Saccharomyces cerevisiae YMR181C (Uncharacterized protein YMR181C) [Q03231]

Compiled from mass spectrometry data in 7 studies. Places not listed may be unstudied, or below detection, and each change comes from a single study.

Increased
* ups1Δ vs wild type, in Saccharomyces cerevisiae cells grown in synthetic complete glucose medium: quantified only in ups1 deletion (n=4)

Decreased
* pho81 deletion vs wild type, both under phosphate starvation, in Saccharomyces cerevisiae W303-derived yeast cells: 1.9x (n=3)
* desiccated and rehydrated soluble fraction vs total lysate, in clarified lysate of Saccharomyces cerevisiae BY4742 cells from log-phase culture: quantified only in total lysate (n=3)

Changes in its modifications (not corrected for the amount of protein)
* S47 phosphorylation (Q03231): rim15 deletion vs wild type, both treated with rapamycin for 1 h, in Saccharomyces cerevisiae cells grown in synthetic dextrose complete medium: 4.6x lower (n=3)
* S47 phosphorylation (Q03231): PKA inhibitor vs untreated, in exponential growth, in Saccharomyces cerevisiae cells grown in SD medium: 6x higher (n=3)
* S47 phosphorylation (Q03231): 8 days of starvation vs exponential growth, both untreated, in Saccharomyces cerevisiae cells grown in SD medium: 20x higher (n=3)
* T2 phosphorylation (Q03231): rim15 deletion vs wild type, both treated with rapamycin for 1 h, in Saccharomyces cerevisiae cells grown in synthetic dextrose complete medium: 4.7x lower (n=3)
* T2 phosphorylation (Q03231): rapamycin for 1 h vs untreated, in npr1 deletion cells, in Saccharomyces cerevisiae cells grown in synthetic dextrose complete medium: 5.3x higher (n=3)
* T2 phosphorylation (Q03231): PKA inhibitor vs untreated, in exponential growth, in Saccharomyces cerevisiae cells grown in SD medium: 2.7x higher (n=3)
* T2 phosphorylation (Q03231): 8 days of starvation vs exponential growth, both untreated, in Saccharomyces cerevisiae cells grown in SD medium: 2x higher (n=3)
* T2 phosphorylation (Q03231): nitrogen starvation vs exponential growth, wild type, in Saccharomyces cerevisiae wild-type cells grown in synthetic dextrose complete medium: 4x lower (n=6)
* T2 phosphorylation (Q03231): starvation vs exponential growth, in Saccharomyces cerevisiae BY4741 cells: 4.2x higher (n=2)